Bos taurus TIMP2 (Metalloproteinase inhibitor 2) [P16368]

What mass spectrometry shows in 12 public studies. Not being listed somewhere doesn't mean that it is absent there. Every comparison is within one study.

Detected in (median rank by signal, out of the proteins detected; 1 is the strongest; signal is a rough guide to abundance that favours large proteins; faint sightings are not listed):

  sperm  no. 210 of 1600 (2 studies, 190 to 220)
  myoblasts  no. 410 of 4800 (1 study)
  vitreous humor  no. 210 of 1200 (1 study)
  milk (Bos mutus with Bos taurus)  no. 240 of 410 (1 study)
  milk  no. 280 of 410 (1 study)
  testis  no. 1100 of 4400 (1 study)
  submandibular gland  no. 1100 of 3100 (1 study)
  anterior pituitary  no. 1300 of 3800 (1 study)
  embryo  no. 990 of 1700 (1 study)
  corpus luteum  no. 1000 of 1700 (1 study)

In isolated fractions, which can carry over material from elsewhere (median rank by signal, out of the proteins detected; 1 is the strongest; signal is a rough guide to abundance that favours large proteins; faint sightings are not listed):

  seminal plasma, extracellular vesicles  no. 89 of 1800 (1 study)
  articular cartilage, culture medium  no. 120 of 470 (1 study)

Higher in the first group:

  estrous cycle day 8-12 vs day 5-7 [corpus luteum of German Fleckvieh dairy cows]: 1.6-fold (n=8)

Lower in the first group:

  TNFα/IL-6/sIL-6R cytokines vs untreated [culture medium of knee articular cartilage explants from 1-2-week-old calves]: 2.8-fold (n=3)
  dexamethasone vs untreated [culture medium of knee articular cartilage explants from 1-2-week-old calves]: 2.1-fold (n=3)
  estrous cycle day >18 vs day 13-17 (regression) [corpus luteum of German Fleckvieh dairy cows]: 2.4-fold (n=8)
  pregnancy month >7 vs month 1-2 [corpus luteum of German Fleckvieh dairy cows]: 2.7-fold (n=8)
  heat inactivation after EV depletion vs no heat inactivation [small extracellular vesicles isolated by ultracentrifugation from foetal bovine serum]: 2.3-fold (n=3)
  heat inactivation after EV depletion vs heat inactivation before EV depletion [small extracellular vesicles isolated by ultracentrifugation from foetal bovine serum]: 3.6-fold (n=3)